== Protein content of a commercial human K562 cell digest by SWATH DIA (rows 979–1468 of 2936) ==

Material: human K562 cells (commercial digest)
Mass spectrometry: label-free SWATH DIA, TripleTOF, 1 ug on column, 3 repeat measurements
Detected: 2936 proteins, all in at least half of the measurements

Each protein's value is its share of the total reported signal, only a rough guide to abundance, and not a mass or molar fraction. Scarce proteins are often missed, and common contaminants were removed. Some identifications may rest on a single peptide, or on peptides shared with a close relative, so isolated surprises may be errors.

gene	protein_name	amount (ppm)
APIP	Methylthioribulose-1-phosphate dehydratase	210
FLOT2	Flotillin-2	210
EPB41	Protein 4.1	200
ISOC2	Isochorismatase domain-containing protein 2	200
THOC2	THO complex subunit 2	200
EIF2A	Eukaryotic translation initiation factor 2A	200
PITHD1	PITH domain-containing protein 1	200
NUP37	Nucleoporin Nup37	200
DSN1	Kinetochore-associated protein DSN1 homolog	200
CANX	Calnexin	200
RHOG	Rho-related GTP-binding protein RhoG	200
AHNAK	Neuroblast differentiation-associated protein AHNAK	200
PES1	Pescadillo homolog	200
CD2AP	CD2-associated protein	200
SMARCE1	SWI/SNF-related matrix-associated actin-dependent regulator of chromatin subfamily E member 1	200
PDXK	Pyridoxal kinase	200
RPS3A	Small ribosomal subunit protein eS1	200
ADSL	Adenylosuccinate lyase	200
XPO7	Exportin-7	200
TOMM22	Mitochondrial import receptor subunit TOM22 homolog	200
OXSR1	Serine/threonine-protein kinase OSR1	200
SPAG9	C-Jun-amino-terminal kinase-interacting protein 4	200
NKRF	NF-kappa-B-repressing factor	200
AKAP8L	A-kinase anchor protein 8-like	200
NACA	Nascent polypeptide-associated complex subunit alpha, muscle-specific form	200
RFC5	Replication factor C subunit 5	200
CSTF1	Cleavage stimulation factor subunit 1	200
RAB14	Ras-related protein Rab-14	200
SUMO1	Small ubiquitin-related modifier 1	200
PFDN2	Prefoldin subunit 2	200
PELO	Protein pelota homolog	200
UQCRB	Cytochrome b-c1 complex subunit 7	200
CARHSP1	Calcium-regulated heat-stable protein 1	200
PPAT	Amidophosphoribosyltransferase	200
ABCF3	ATP-binding cassette sub-family F member 3	200
COA6	Cytochrome c oxidase assembly factor 6 homolog	200
BAG2	BAG family molecular chaperone regulator 2	190
ACBD3	Golgi resident protein GCP60	190
TAF15	TATA-binding protein-associated factor 2N	190
EIF4EBP1	Eukaryotic translation initiation factor 4E-binding protein 1	190
ZYX	Zyxin	190
GOT2	Aspartate aminotransferase, mitochondrial	190
HINT1	Adenosine 5'-monophosphoramidase HINT1	190
HMGN1	Non-histone chromosomal protein HMG-14	190
NT5DC1	5'-nucleotidase domain-containing protein 1	190
PSIP1	PC4 and SFRS1-interacting protein	190
CEBPZ	CCAAT/enhancer-binding protein zeta	190
POLR1D	DNA-directed RNA polymerases I and III subunit RPAC2	190
AASDHPPT	L-aminoadipate-semialdehyde dehydrogenase-phosphopantetheinyl transferase	190
CPNE3	Copine-3	190
MRPL1	Large ribosomal subunit protein uL1m	190
POLR2B	DNA-directed RNA polymerase II subunit RPB2	190
FLOT1	Flotillin-1	190
NUP35	Nucleoporin NUP35	190
SNRPA1	U2 small nuclear ribonucleoprotein A'	190
ACYP1	Acylphosphatase-1	190
HUWE1	E3 ubiquitin-protein ligase HUWE1	190
IDH3B	Isocitrate dehydrogenase [NAD] subunit beta, mitochondrial	190
PTPA	Serine/threonine-protein phosphatase 2A activator	190
DIABLO	Diablo IAP-binding mitochondrial protein	190
DRAP1	Dr1-associated corepressor	190
PPIE	Peptidyl-prolyl cis-trans isomerase E	190
CLUH	Clustered mitochondria protein homolog	190
GAPVD1	GTPase-activating protein and VPS9 domain-containing protein 1	190
DIMT1	Dimethyladenosine transferase	190
MRPS23	Small ribosomal subunit protein mS23	190
OSBP	Oxysterol-binding protein 1	190
PAIP1	Polyadenylate-binding protein-interacting protein 1	190
RTRAF	RNA transcription, translation and transport factor protein	190
AP1B1	AP-1 complex subunit beta-1	180
GNB1L	Guanine nucleotide-binding protein subunit beta-like protein 1	180
IDI1	Isopentenyl-diphosphate Delta-isomerase 1	180
GALNT2	Polypeptide N-acetylgalactosaminyltransferase 2	180
ATP6V1E1	V-type proton ATPase subunit E 1	180
ALDH18A1	Delta-1-pyrroline-5-carboxylate synthase	180
WDR82	WD repeat-containing protein 82	180
PRPF3	U4/U6 small nuclear ribonucleoprotein Prp3	180
BUB3	Mitotic checkpoint protein BUB3	180
REPIN1	DNA-binding protein REPIN1	180
GLS	Glutaminase kidney isoform, mitochondrial	180
SLC43A3	Equilibrative nucleobase transporter 1	180
TIA1	Cytotoxic granule associated RNA binding protein TIA1	180
RBM15	RNA-binding protein 15	180
THUMPD3	tRNA (guanine(6)-N(2))-methyltransferase THUMP3	180
LSM7	U6 snRNA-associated Sm-like protein LSm7	180
SPTA1	Spectrin alpha chain, erythrocytic 1	180
GLYR1	Cytokine-like nuclear factor N-PAC	180
UTP3	Something about silencing protein 10	180
G3BP2	Ras GTPase-activating protein-binding protein 2	180
HNRNPLL	Heterogeneous nuclear ribonucleoprotein L-like	180
GPX3	Glutathione peroxidase 3	180
DPP3	Dipeptidyl peptidase 3	180
GATAD2A	Transcriptional repressor p66-alpha	180
TRAPPC3	Trafficking protein particle complex subunit 3	180
C1QBP	Complement component 1 Q subcomponent-binding protein, mitochondrial	180
BCAT1	Branched-chain-amino-acid aminotransferase, cytosolic	180
NNT	NAD(P) transhydrogenase, mitochondrial	180
SLC25A13	Electrogenic aspartate/glutamate antiporter SLC25A13, mitochondrial	180
NMD3	60S ribosomal export protein NMD3	180
NUP43	Nucleoporin Nup43	180
GPX4	Phospholipid hydroperoxide glutathione peroxidase GPX4	180
THRAP3	Thyroid hormone receptor-associated protein 3	180
UBLCP1	Ubiquitin-like domain-containing CTD phosphatase 1	180
GLRX3	Glutaredoxin-3	180
SMNDC1	Survival of motor neuron-related-splicing factor 30	180
PACSIN2	Protein kinase C and casein kinase substrate in neurons protein 2	180
NDUFS8	NADH dehydrogenase [ubiquinone] iron-sulfur protein 8, mitochondrial	180
GOLGA2	Golgin subfamily A member 2	180
ANAPC7	Anaphase-promoting complex subunit 7	180
CHCHD2	Coiled-coil-helix-coiled-coil-helix domain-containing protein 2	180
PLIN2	Perilipin-2	180
MTCH2	Mitochondrial carrier homolog 2	180
NOP56	Nucleolar protein 56	180
TNPO3	Transportin-3	180
EHD1	EH domain-containing protein 1	180
FXR1	RNA-binding protein FXR1	180
TRA2B	Transformer-2 protein homolog beta	180
HADH	Hydroxyacyl-coenzyme A dehydrogenase, mitochondrial	170
EDF1	Endothelial differentiation-related factor 1	170
ATP5PB	ATP synthase peripheral stalk subunit b, mitochondrial	170
NAT10	RNA cytidine acetyltransferase	170
NHP2	H/ACA ribonucleoprotein complex subunit 2	170
KIDINS220	Kinase D-interacting substrate of 220 kDa	170
PAF1	RNA polymerase II-associated factor 1 homolog	170
DLD	Dihydrolipoyl dehydrogenase, mitochondrial	170
NUDCD2	NudC domain-containing protein 2	170
SPC25	Kinetochore protein Spc25	170
ATP6V1G1	V-type proton ATPase subunit G 1	170
RECQL	ATP-dependent DNA helicase Q1	170
SLK	STE20-like serine/threonine-protein kinase	170
PUM1	Pumilio homolog 1	170
THUMPD1	THUMP domain-containing protein 1	170
CAVIN1	Caveolae-associated protein 1	170
MAD1L1	Mitotic spindle assembly checkpoint protein MAD1	170
CIAO1	Probable cytosolic iron-sulfur protein assembly protein CIAO1	170
CTNNBL1	Beta-catenin-like protein 1	170
DDX18	ATP-dependent RNA helicase DDX18	170
DSTN	Destrin	170
PELP1	Proline-, glutamic acid- and leucine-rich protein 1	170
TRNT1	CCA tRNA nucleotidyltransferase 1, mitochondrial	170
NOC4L	Nucleolar complex protein 4 homolog	170
DNAJC2	DnaJ homolog subfamily C member 2	170
COPG2	Coatomer subunit gamma-2	170
UBAP2L	Ubiquitin-associated protein 2-like	170
FTSJ3	pre-rRNA 2'-O-ribose RNA methyltransferase FTSJ3	170
NSUN5	28S rRNA (cytosine-C(5))-methyltransferase	170
CLINT1	Clathrin interactor 1	170
CARM1	Histone-arginine methyltransferase CARM1	170
ACOT13	Acyl-coenzyme A thioesterase 13	170
NDUFS1	NADH-ubiquinone oxidoreductase 75 kDa subunit, mitochondrial	170
CMAS	N-acylneuraminate cytidylyltransferase	170
HK2	Hexokinase-2	170
NOSIP	Nitric oxide synthase-interacting protein	170
AFG3L2	Mitochondrial inner membrane m-AAA protease component AFG3L2	170
EML4	Echinoderm microtubule-associated protein-like 4	170
MRI1	Methylthioribose-1-phosphate isomerase	170
CBR1	Carbonyl reductase [NADPH] 1	170
RBM12B	RNA-binding protein 12B	170
GPKOW	G-patch domain and KOW motifs-containing protein	170
PPP6R3	Serine/threonine-protein phosphatase 6 regulatory subunit 3	170
GNAI3	Guanine nucleotide-binding protein G(i) subunit alpha-3	160
STOML2	Stomatin-like protein 2, mitochondrial	160
VAPA	Vesicle-associated membrane protein-associated protein A	160
HMGB3	High mobility group protein B3	160
RFC3	Replication factor C subunit 3	160
COTL1	Coactosin-like protein	160
U2SURP	U2 snRNP-associated SURP motif-containing protein	160
RAP1GDS1	Rap1 GTPase-GDP dissociation stimulator 1	160
IDE	Insulin-degrading enzyme	160
PPIL2	RING-type E3 ubiquitin-protein ligase PPIL2	160
PRPF40A	Pre-mRNA-processing factor 40 homolog A	160
RAN	GTP-binding nuclear protein Ran	160
COIL	Coilin	160
AATF	Protein AATF	160
PRKRA	Interferon-inducible double-stranded RNA-dependent protein kinase activator A	160
C9orf78	Splicing factor C9orf78	160
SSX2	Protein SSX2	160
GET3	ATPase GET3	160
ADRM1	Proteasomal ubiquitin receptor ADRM1	160
RELA	Transcription factor p65	160
RBM28	RNA-binding protein 28	160
IPO8	Importin-8	160
WBP11	WW domain-binding protein 11	160
DYNLL1	Dynein light chain 1, cytoplasmic	160
ELAC2	Zinc phosphodiesterase ELAC protein 2	160
VDAC3	Non-selective voltage-gated ion channel VDAC3	160
GTPBP4	GTP-binding protein 4	160
RAB10	Ras-related protein Rab-10	160
LACTB2	Endoribonuclease LACTB2	160
STXBP2	Syntaxin-binding protein 2	160
SERPINB1	Leukocyte elastase inhibitor	160
IGF2BP2	Insulin-like growth factor 2 mRNA-binding protein 2	160
ATP5PO	ATP synthase peripheral stalk subunit OSCP, mitochondrial	160
CTSC	Dipeptidyl peptidase 1	160
PPP5C	Serine/threonine-protein phosphatase 5	160
SNX2	Sorting nexin-2	160
TOMM34	Mitochondrial import receptor subunit TOM34	160
RBM22	Pre-mRNA-splicing factor RBM22	160
CAVIN2	Caveolae-associated protein 2	160
FDXR	NADPH:adrenodoxin oxidoreductase, mitochondrial	160
TXNDC9	Thioredoxin domain-containing protein 9	160
CNOT1	CCR4-NOT transcription complex subunit 1	160
NUP50	Nuclear pore complex protein Nup50	160
PRIM1	DNA primase small subunit	160
C11orf98	Uncharacterized protein C11orf98	160
CBFB	Core-binding factor subunit beta	160
SYAP1	Synapse-associated protein 1	160
UMPS	Uridine 5'-monophosphate synthase	150
NLE1	Notchless protein homolog 1	150
SUB1	Activated RNA polymerase II transcriptional coactivator p15	150
RTN4	Reticulon-4	150
PWP1	Periodic tryptophan protein 1 homolog	150
ALDH2	Aldehyde dehydrogenase, mitochondrial	150
PRDX4	Peroxiredoxin-4	150
SH3GL1	Endophilin-A2	150
NOP2	28S rRNA (cytosine(4447)-C(5))-methyltransferase	150
GGCT	Gamma-glutamylcyclotransferase	150
NDUFS3	NADH dehydrogenase [ubiquinone] iron-sulfur protein 3, mitochondrial	150
PSME3IP1	PSME3-interacting protein	150
YBX3	Y-box-binding protein 3	150
DDX42	ATP-dependent RNA helicase DDX42	150
SEC23B	Protein transport protein Sec23B	150
SLTM	SAFB-like transcription modulator	150
PRKAR1A	cAMP-dependent protein kinase type I-alpha regulatory subunit	150
ESF1	ESF1 homolog	150
HDLBP	Vigilin	150
THOC5	THO complex subunit 5	150
ESYT1	Extended synaptotagmin-1	150
IMP3	U3 small nucleolar ribonucleoprotein protein IMP3	150
SUCLG2	Succinate--CoA ligase [GDP-forming] subunit beta, mitochondrial	150
TIMM8B	Mitochondrial import inner membrane translocase subunit Tim8 B	150
TSG101	Tumor susceptibility gene 101 protein	150
IARS2	Isoleucine--tRNA ligase, mitochondrial	150
NDUFV1	NADH dehydrogenase [ubiquinone] flavoprotein 1, mitochondrial	150
ARFGAP2	ADP-ribosylation factor GTPase-activating protein 2	150
TRIM25	E3 ubiquitin/ISG15 ligase TRIM25	150
CLIC2	Chloride intracellular channel protein 2	150
NCAPG	Condensin complex subunit 3	150
MRPL48	Large ribosomal subunit protein mL48	150
OGT	UDP-N-acetylglucosamine--peptide N-acetylglucosaminyltransferase 110 kDa subunit	150
M6PR	Cation-dependent mannose-6-phosphate receptor	150
RPS6KA1	Ribosomal protein S6 kinase alpha-1	150
REXO4	RNA exonuclease 4	150
SLC16A1	Monocarboxylate transporter 1	150
NAE1	NEDD8-activating enzyme E1 regulatory subunit	150
STAU1	Double-stranded RNA-binding protein Staufen homolog 1	150
WDR44	WD repeat-containing protein 44	150
ARF4	ADP-ribosylation factor 4	150
CSTF3	Cleavage stimulation factor subunit 3	150
MCTS1	Malignant T-cell-amplified sequence 1	150
THOC1	THO complex subunit 1	150
PNPO	Pyridoxine-5'-phosphate oxidase	150
PPME1	Protein phosphatase methylesterase 1	150
ECPAS	Proteasome adapter and scaffold protein ECM29	150
TXN	Thioredoxin	150
CDC45	Cell division control protein 45 homolog	150
PSMA6	Proteasome subunit alpha type-6	150
PRKAR2A	cAMP-dependent protein kinase type II-alpha regulatory subunit	150
THOC7	THO complex subunit 7	150
FKBP3	Peptidyl-prolyl cis-trans isomerase FKBP3	150
SF3B5	Splicing factor 3B subunit 5	150
SFXN1	Sideroflexin-1	150
OGFOD1	Prolyl 3-hydroxylase OGFOD1	150
PFKM	ATP-dependent 6-phosphofructokinase, muscle type	150
CHCHD3	MICOS complex subunit MIC19	150
HPCAL1	Hippocalcin-like protein 1	150
STAT1	Signal transducer and activator of transcription 1-alpha/beta	150
UBA5	Ubiquitin-like modifier-activating enzyme 5	150
ZC3H11A	Zinc finger CCCH domain-containing protein 11A	150
RPS23	Small ribosomal subunit protein uS12	150
CHTOP	Chromatin target of PRMT1 protein	150
OPA1	Dynamin-like GTPase OPA1, mitochondrial	150
PRAME	Melanoma antigen preferentially expressed in tumors	150
STRBP	Spermatid perinuclear RNA-binding protein	150
XPOT	Exportin-T	140
DCXR	L-xylulose reductase	140
EIF4A2	Eukaryotic initiation factor 4A-II	140
CLIC4	Chloride intracellular channel protein 4	140
RRP12	RRP12-like protein	140
PREP	Prolyl endopeptidase	140
CZIB	CXXC motif containing zinc binding protein	140
PUS1	Pseudouridylate synthase 1 homolog	140
CUL2	Cullin-2	140
TXNRD2	Thioredoxin reductase 2, mitochondrial	140
SRP54	Signal recognition particle subunit SRP54	140
MBD3	Methyl-CpG-binding domain protein 3	140
STK26	Serine/threonine-protein kinase 26	140
SCP2	Sterol carrier protein 2	140
CT45A2	Cancer/testis antigen family 45 member A2	140
MRPS6	Small ribosomal subunit protein bS6m	140
BOLA2	BolA-like protein 2	140
DCPS	m7GpppX diphosphatase	140
HEXB	Beta-hexosaminidase subunit beta	140
NDUFB1	NADH dehydrogenase [ubiquinone] 1 beta subcomplex subunit 1	140
NOL11	Nucleolar protein 11	140
DDX47	Probable ATP-dependent RNA helicase DDX47	140
POLR1A	DNA-directed RNA polymerase I subunit RPA1	140
ATXN2	Ataxin-2	140
PCBP3	Poly(rC)-binding protein 3	140
CBX5	Chromobox protein homolog 5	140
NAA25	N-alpha-acetyltransferase 25, NatB auxiliary subunit	140
TOE1	Target of EGR1 protein 1	140
UNC13D	Protein unc-13 homolog D	140
LTN1	E3 ubiquitin-protein ligase listerin	140
SLX9	Ribosome biogenesis protein SLX9 homolog	140
MCMBP	Mini-chromosome maintenance complex-binding protein	140
TERF2IP	Telomeric repeat-binding factor 2-interacting protein 1	140
CHCHD4	Mitochondrial intermembrane space import and assembly protein 40	140
EED	Polycomb protein EED	140
MRPS31	Small ribosomal subunit protein mS31	140
PSPH	Phosphoserine phosphatase	140
PDS5A	Sister chromatid cohesion protein PDS5 homolog A	140
RNF40	E3 ubiquitin-protein ligase BRE1B	140
TACC3	Transforming acidic coiled-coil-containing protein 3	140
MYH9	Myosin-9	140
PRPS1	Ribose-phosphate pyrophosphokinase 1	140
SNW1	SNW domain-containing protein 1	140
NSFL1C	NSFL1 cofactor p47	140
PPP1R7	Protein phosphatase 1 regulatory subunit 7	140
SMC2	Structural maintenance of chromosomes protein 2	140
IGF2R	Cation-independent mannose-6-phosphate receptor	140
EIF3H	Eukaryotic translation initiation factor 3 subunit H	140
CTSD	Cathepsin D	130
NUP54	Nucleoporin p54	130
KTN1	Kinectin	130
MOB1A	MOB kinase activator 1A	130
MEMO1	Protein MEMO1	130
LRBA	Lipopolysaccharide-responsive and beige-like anchor protein	130
KLC1	Kinesin light chain 1	130
CTSB	Cathepsin B	130
TUBG1	Tubulin gamma-1 chain	130
SORD	Sorbitol dehydrogenase	130
LDB1	LIM domain-binding protein 1	130
KRR1	KRR1 small subunit processome component homolog	130
GEMIN4	Gem-associated protein 4	130
STAT3	Signal transducer and activator of transcription 3	130
TOMM40	Mitochondrial import receptor subunit TOM40 homolog	130
GNB1	Guanine nucleotide-binding protein G(I)/G(S)/G(T) subunit beta-1	130
FECH	Ferrochelatase, mitochondrial	130
AKR7A2	Aflatoxin B1 aldehyde reductase member 2	130
CARS1	Cysteine--tRNA ligase, cytoplasmic	130
ATG3	Ubiquitin-like-conjugating enzyme ATG3	130
TBRG4	FAST kinase domain-containing protein 4	130
GOLPH3	Golgi phosphoprotein 3	130
GRWD1	Glutamate-rich WD repeat-containing protein 1	130
WDR5	WD repeat-containing protein 5	130
ATAD3A	ATPase family AAA domain-containing protein 3A	130
MAK16	Protein MAK16 homolog	130
DCTN2	Dynactin subunit 2	130
MYCBP	c-Myc-binding protein	130
MSI2	RNA-binding protein Musashi homolog 2	130
PDHA1	Pyruvate dehydrogenase E1 component subunit alpha, somatic form, mitochondrial	130
RAD23B	UV excision repair protein RAD23 homolog B	130
TNPO2	Transportin-2	130
IPO11	Importin-11	130
GNPDA1	Glucosamine-6-phosphate deaminase 1	130
SRSF6	Serine/arginine-rich splicing factor 6	130
SH3BGRL	Adapter SH3BGRL	130
TBCE	Tubulin-specific chaperone E	130
AKAP8	A-kinase anchor protein 8	130
NUP160	Nuclear pore complex protein Nup160	130
ZC3H14	Zinc finger CCCH domain-containing protein 14	130
MRPL46	Large ribosomal subunit protein mL46	130
PSME4	Proteasome activator complex subunit 4	130
PRMT3	Protein arginine N-methyltransferase 3	130
SNX6	Sorting nexin-6	130
RPA2	Replication protein A 32 kDa subunit	130
CTSZ	Cathepsin Z	130
WDR18	WD repeat-containing protein 18	130
S100A13	Protein S100-A13	130
FABP5	Fatty acid-binding protein 5	130
NTPCR	Cancer-related nucleoside-triphosphatase	130
RHOA	Transforming protein RhoA	130
SEPTIN11	Septin-11	130
PSME1	Proteasome activator complex subunit 1	130
ADNP	Activity-dependent neuroprotector homeobox protein	130
CBX1	Chromobox protein homolog 1	130
SRA1	Steroid receptor RNA activator 1	130
NDUFA10	NADH dehydrogenase [ubiquinone] 1 alpha subcomplex subunit 10, mitochondrial	130
GORASP2	Golgi reassembly-stacking protein 2	130
BCAT2	Branched-chain-amino-acid aminotransferase, mitochondrial	130
PRKAR2B	cAMP-dependent protein kinase type II-beta regulatory subunit	130
FSCN1	Fascin	130
PTPN11	Tyrosine-protein phosphatase non-receptor type 11	130
MAP1B	Microtubule-associated protein 1B	130
WTAP	Pre-mRNA-splicing regulator WTAP	130
PPT1	Palmitoyl-protein thioesterase 1	130
EIF2B4	Translation initiation factor eIF2B subunit delta	130
UTP4	U3 small nucleolar RNA-associated protein 4 homolog	130
ATP6V1H	V-type proton ATPase subunit H	130
EXOSC2	Exosome complex component RRP4	130
CCDC12	Coiled-coil domain-containing protein 12	120
EXOSC8	Exosome complex component RRP43	120
RPUSD2	Pseudouridylate synthase RPUSD2	120
SMC4	Structural maintenance of chromosomes protein 4	120
NOP10	H/ACA ribonucleoprotein complex subunit 3	120
LSM2	U6 snRNA-associated Sm-like protein LSm2	120
CDC73	Parafibromin	120
PGAM5	Serine/threonine-protein phosphatase PGAM5, mitochondrial	120
SMARCC2	SWI/SNF complex subunit SMARCC2	120
PTBP3	Polypyrimidine tract-binding protein 3	120
EXOC2	Exocyst complex component 2	120
DCAF13	DDB1- and CUL4-associated factor 13	120
CPT2	Carnitine O-palmitoyltransferase 2, mitochondrial	120
TM9SF2	Transmembrane 9 superfamily member 2	120
AARSD1	Alanyl-tRNA editing protein Aarsd1	120
DPF2	Zinc finger protein ubi-d4	120
FHOD1	FH1/FH2 domain-containing protein 1	120
STRN	Striatin	120
AP3B1	AP-3 complex subunit beta-1	120
EPPK1	Epiplakin	120
RTN3	Reticulon-3	120
ATP1B3	Sodium/potassium-transporting ATPase subunit beta-3	120
LDAH	Lipid droplet-associated hydrolase	120
NUBP2	Cytosolic Fe-S cluster assembly factor NUBP2	120
CUL1	Cullin-1	120
MRPS18B	Small ribosomal subunit protein mS40	120
UBE2G1	Ubiquitin-conjugating enzyme E2 G1	120
LAMP1	Lysosome-associated membrane glycoprotein 1	120
TRAFD1	TRAF-type zinc finger domain-containing protein 1	120
PSMG3	Proteasome assembly chaperone 3	120
TMEM263	Transmembrane protein 263	120
MAPK14	Mitogen-activated protein kinase 14	120
PDLIM7	PDZ and LIM domain protein 7	120
CSNK1A1	Casein kinase I isoform alpha	120
ATP5PD	ATP synthase peripheral stalk subunit d, mitochondrial	120
SH3GLB2	Endophilin-B2	120
RIF1	Telomere-associated protein RIF1	120
RPL14	Large ribosomal subunit protein eL14	120
MFN2	Mitofusin-2	120
AAMP	Angio-associated migratory cell protein	120
OXCT1	Succinyl-CoA:3-ketoacid coenzyme A transferase 1, mitochondrial	120
AP1M1	AP-1 complex subunit mu-1	120
UBXN7	UBX domain-containing protein 7	120
VAMP7	Vesicle-associated membrane protein 7	120
H2AC18	Histone H2A type 2-A	120
CAPZA2	F-actin-capping protein subunit alpha-2	120
MRPL53	Large ribosomal subunit protein mL53	120
CPSF2	Cleavage and polyadenylation specificity factor subunit 2	120
SNRNP27	U4/U6.U5 small nuclear ribonucleoprotein 27 kDa protein	120
HBS1L	HBS1-like protein	120
RSL24D1	Probable ribosome biogenesis protein RLP24	120
CALM3	Calmodulin-3	120
DYNC1LI1	Cytoplasmic dynein 1 light intermediate chain 1	120
MRPS28	Small ribosomal subunit protein bS1m	120
POLR2E	DNA-directed RNA polymerases I, II, and III subunit RPABC1	120
NUP88	Nuclear pore complex protein Nup88	120
RBM10	RNA-binding protein 10	120
CAPN2	Calpain-2 catalytic subunit	120
RAB2A	Ras-related protein Rab-2A	110
HTATIP2	Protein HTATIP2	110
PCID2	PCI domain-containing protein 2	110
RRP15	RRP15-like protein	110
MMS19	MMS19 nucleotide excision repair protein homolog	110
MAZ	Myc-associated zinc finger protein	110
ARL1	ADP-ribosylation factor-like protein 1	110
ECH1	Delta(3,5)-Delta(2,4)-dienoyl-CoA isomerase, mitochondrial	110
LLPH	Protein LLP homolog	110
MRPL44	Large ribosomal subunit protein mL44	110
RRP1	Ribosomal RNA processing protein 1 homolog A	110
NDUFB3	NADH dehydrogenase [ubiquinone] 1 beta subcomplex subunit 3	110
LSM1	U6 snRNA-associated Sm-like protein LSm1	110
MED15	Mediator of RNA polymerase II transcription subunit 15	110
CLPB	Mitochondrial disaggregase	110
AQR	RNA helicase aquarius	110
CTNND1	Catenin delta-1	110
LYPLA2	Acyl-protein thioesterase 2	110
SCFD1	Sec1 family domain-containing protein 1	110
LIN28B	Protein lin-28 homolog B	110
BST2	Bone marrow stromal antigen 2	110
SNX1	Sorting nexin-1	110
PSMD9	26S proteasome non-ATPase regulatory subunit 9	110
TRIAP1	TP53-regulated inhibitor of apoptosis 1	110
RPAP3	RNA polymerase II-associated protein 3	110
ARHGAP1	Rho GTPase-activating protein 1	110
UNC45A	Protein unc-45 homolog A	110
PDCD2	Programmed cell death protein 2	110
MRPL13	Large ribosomal subunit protein uL13m	110
IMPDH1	Inosine-5'-monophosphate dehydrogenase 1	110
WDR43	WD repeat-containing protein 43	110
EPHX2	Bifunctional epoxide hydrolase 2	110
SEPTIN9	Septin-9	110
PRPF6	Pre-mRNA-processing factor 6	110
VAMP8	Vesicle-associated membrane protein 8	110
PCYT1A	Choline-phosphate cytidylyltransferase A	110
ZMYND8	MYND-type zinc finger-containing chromatin reader ZMYND8	110
RAD23A	UV excision repair protein RAD23 homolog A	110
HDGFL2	Hepatoma-derived growth factor-related protein 2	110
AP3M1	AP-3 complex subunit mu-1	110
PKN1	Serine/threonine-protein kinase N1	110